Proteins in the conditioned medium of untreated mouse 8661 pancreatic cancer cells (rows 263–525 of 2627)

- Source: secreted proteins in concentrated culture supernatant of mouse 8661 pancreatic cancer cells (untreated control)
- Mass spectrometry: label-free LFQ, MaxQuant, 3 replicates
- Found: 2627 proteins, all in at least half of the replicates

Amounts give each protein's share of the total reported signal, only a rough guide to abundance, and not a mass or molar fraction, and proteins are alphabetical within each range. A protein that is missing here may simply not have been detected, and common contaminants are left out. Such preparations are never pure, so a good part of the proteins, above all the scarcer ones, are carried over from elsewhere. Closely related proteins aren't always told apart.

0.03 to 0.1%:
symbol	usual location
Acly	cytoplasm and cytosol
Actbl2	cytoplasm and cytoskeleton
Actn3	
Actr3	cytoplasm and cytoskeleton
Adam9	cell membrane
Anp32a	nucleus and cytoplasm
Anxa3	
Arpc1b	cytoplasm and cytoskeleton
Arsa	endoplasmic reticulum and lysosome
Atic	cytoplasm and cytosol
Atp6ap2	endoplasmic reticulum and lysosome
B4galt1	Golgi and cell membrane
Bcam	cell membrane
C1ra/C1rb	secreted and cell surface
Cct2	cytoplasm
Cct3	cytoplasm
Cct4	cytoplasm and melanosome
Cct5	cytoplasm and cytoskeleton
Cct8	cytoplasm and cytoskeleton
Clic1	nucleus and cytoplasm
Cotl1	cytoplasm and cytoskeleton
Cpq	endoplasmic reticulum and Golgi
Cstb	cytoplasm
Cxadr	cell membrane and basolateral cell membrane
Ddr1	cell membrane
Ddx39b	nucleus and cytoplasm
Dnajc3	endoplasmic reticulum
Dpysl2	cytoplasm and cytosol
Eef1g	
Efnb2	cell membrane and cell junction
Eif5a	cytoplasm and nucleus
Epdr1	lysosome and secreted
Ext1	Golgi and endoplasmic reticulum
Extl2	endoplasmic reticulum
Fam20c	Golgi and secreted
Fas	cell membrane and membrane raft
Flrt3	cell membrane and presynaptic cell membrane
Galnt10	Golgi
Got1	cytoplasm
Gsn	cytoplasm and cytoskeleton
Hmga1	nucleus and chromosome
Hmgb1	nucleus and cytoplasm
Hnrnpa3	nucleus
Hnrnpu	nucleus and chromosome
Hyou1	endoplasmic reticulum
Lmnb1	nucleus
Lrp1	cell membrane and membrane
Lta4h	cytoplasm
Mogs	endoplasmic reticulum
Muc5ac	
Nbl1	secreted
Nectin2	cell membrane
Nenf	secreted and extracellular space
Pglyrp1	cytoplasm and secreted
Ppp2r1a	cytoplasm and nucleus
Psat1	
Ptgds	rough endoplasmic reticulum and nucleus
Ptprz1	cell membrane and secreted
Pygb	
Ran/Rasl2-9	nucleus and cytoplasm
Rnh1	cytoplasm and nucleus
Rpl12	cytoplasm
Rpl18	cytoplasm and cytosol
Rpl6	cytoplasm and cytosol
Rpl7	cytoplasm
Rpl7a	cytoplasm
Rplp2	
Rps12	nucleus and nucleolus
Rps18	cytoplasm
Rps19	cytoplasm and nucleus
Rps2	cytoplasm and nucleus
Rps3a	cytoplasm and nucleus
Rps4x	cytoplasm and nucleus
Rps9	cytoplasm and nucleus
Rpsa	cell membrane and cytoplasm
Rrbp1	endoplasmic reticulum
Sema3c	secreted
Serbp1	cytoplasm and nucleus
Serpinb6	cytoplasm
Sfpq	nucleus and cytoplasm
Slc3a2	apical cell membrane and cell membrane
Stip1	cytoplasm and nucleus
Taldo1	nucleus and cytoplasm
Tgfb1	secreted and extracellular space
Tln1	cell projection and ruffle membrane
Tmsb10	cytoplasm and cytoskeleton
Trim28	nucleus
Tspan8	cell membrane
Ugdh	
Vil1	cytoplasm and cytoskeleton
Vldlr	membrane and clathrin-coated pit

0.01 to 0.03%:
gene	usual location
Acadl	mitochondrion
Ace	cell membrane and cytoplasm
Aco1	cytoplasm and cytosol
Aco2	mitochondrion
Adamts1	secreted and extracellular space
Adss2	cytoplasm and mitochondrion
Aebp1	secreted and cytoplasm
Alcam	cell membrane and cell projection
Aldh2	mitochondrion
Anp32b	nucleus
Apex1	nucleus and nucleolus
Areg	membrane
Arpc2	cytoplasm and cytoskeleton
B4galt5	Golgi
B4galt6	Golgi
B4gat1	Golgi
Btd	secreted and extracellular space
Cadm1	cell membrane and synaptic cell membrane
Cand1	cytoplasm and nucleus
Capg	nucleus and cytoplasm
Cbx3	nucleus
Cct6a	cytoplasm
Cct7	cytoplasm
Cd81	cell membrane and basolateral cell membrane
Cd9	cell membrane and membrane
Cdkn2c	
Cfh	secreted
Cpn1	secreted and extracellular space
Crim1	membrane
Cse1l	cytoplasm and nucleus
Ctnna1	cytoplasm and cytoskeleton
Cttn	cytoplasm and cytoskeleton
Ddb1	cytoplasm and nucleus
Dnpep	cytoplasm
Dstn	
Dync1h1	cytoplasm and cytoskeleton
Eef1b	
Eef1d	nucleus
Efnb1	cell membrane and membrane raft
Eif3a	cytoplasm and cytoskeleton
Eno3	cytoplasm
Epb41l1	cytoplasm and cytoskeleton
Epb41l2	cytoplasm and cytoskeleton
Ephb4	cell membrane
Eprs1	cytoplasm and cytosol
Esd	cytoplasm and cytoplasmic vesicle
F11r	cell junction and tight junction
Fam20b	Golgi
Fbln1	secreted and extracellular space
Fkbp1a	cytoplasm and cytosol
Fkbp4	cytoplasm and cytosol
Fscn1	cytoplasm and cytosol
Fst	secreted and nucleus
Fstl1	secreted
Fuca2	secreted
Furin	Golgi and cell membrane
G3bp1	cytoplasm and cytosol
Gaa	lysosome
Galnt1	Golgi and secreted
Galnt2	Golgi and secreted
Gars1	cytoplasm and mitochondrion
Gclc	
Gcnt2	
Glb1	lysosome
Got2	mitochondrion and cell membrane
Gpc4	cell membrane and secreted
Gstp1/Gstp2	cytoplasm and mitochondrion
H1-5	nucleus and chromosome
Hgfac	secreted
Hint1	cytoplasm and nucleus
Hmgb2	nucleus and chromosome
Hmgn2	nucleus and cytoplasm
Hnrnpab	nucleus and cytoplasm
Hnrnpc	nucleus
Hnrnpd	nucleus and cytoplasm
Hnrnpf	nucleus and nucleoplasm
Hnrnpl	nucleus and nucleoplasm
Hprt1	cytoplasm
Hspe1	mitochondrion
Htra1	cell membrane and secreted
Il1rn	secreted and cytoplasm
Kars1	cytoplasm and cytosol
Lamb3	secreted and extracellular space
Lgals3	cytoplasm and nucleus
Lipa	lysosome
Lman2	Golgi
Lrrfip1	nucleus and cytoplasm
Lsr	cell membrane and cell junction
Macroh2a1	nucleus and chromosome
Man2b2	secreted
Mapre3	cytoplasm and cytoskeleton
Mbtps1	endoplasmic reticulum and Golgi
Mgat2	Golgi
Mvp	cytoplasm and nucleus
Naga	lysosome
Nes	
Npepps	cytoplasm and cytosol
Nucb2	cytoplasm and perikaryon
Numa1	nucleus and nucleoplasm
Olfml2b	secreted
P10404	virion membrane and cell membrane
Pa2g4	cytoplasm and nucleus
Pabpc1	cytoplasm and stress granule
Park7	cell membrane and cytoplasm
Pcna	nucleus
Pdgfc	cytoplasm and cytosol
Pdia6	endoplasmic reticulum and cell membrane
Pik3ip1	cell membrane
Pla2g15	secreted and lysosome
Plod1	rough endoplasmic reticulum membrane
Pnp	cytoplasm
Ppp1r7	nucleus
Prcp	lysosome
Prep	cytoplasm
Prmt1	nucleus and nucleoplasm
Procr	membrane
Prss22	
Psma5	cytoplasm and nucleus
Psma6	cytoplasm and nucleus
Psma7	cytoplasm and nucleus
Ptges3	cytoplasm
Ptgfrn	endoplasmic reticulum and Golgi
Ptprg	membrane
Ptprs	cell membrane and cell projection
Ranbp1	
Rbbp7	nucleus
Rbm28	nucleus and nucleolus
Rbmxl1	nucleus
Rpl15	cytoplasm
Rpl3	nucleus and nucleolus
Rpl4	cytoplasm
Rpl5	cytoplasm and nucleus
Rplp0	nucleus and cytoplasm
Rps13	cytoplasm and nucleus
Rps16	cytoplasm and nucleus
Rps20	cytoplasm
Rps25	cytoplasm
Rps5	cytoplasm and nucleus
Rps7	cytoplasm and cytoskeleton
Rps8	cytoplasm and membrane
Sacs	cytoplasm
Sars1	cytoplasm and nucleus
Sema3b	secreted
Sema3f	secreted
Serpinh1	endoplasmic reticulum
Sf3b1	nucleus
Sf3b3	nucleus
Sgsh	
Sil1	endoplasmic reticulum
Snd1	cytoplasm and nucleus
Snrnp200	nucleus
Spon2	secreted and extracellular space
Srp72	
Srsf1	cytoplasm and nucleus
Srsf7	nucleus and cytoplasm
Stc1	secreted
Sulf2	endoplasmic reticulum and Golgi
Syncrip	nucleus and nucleoplasm
Tars1	cytoplasm
Tcp1	cytoplasm and cytosol
Thbs3	
Tpp2	cytoplasm and nucleus
Tpt1	cytoplasm
Tsn	cytoplasm and nucleus
Txndc5	endoplasmic reticulum
Uap1l1	
Ube2l3	nucleus and cytoplasm
Uggt1	endoplasmic reticulum
Vars1	
Vnn1	cell membrane
Ybx1	cytoplasm and nucleus
Ywhab	cytoplasm and melanosome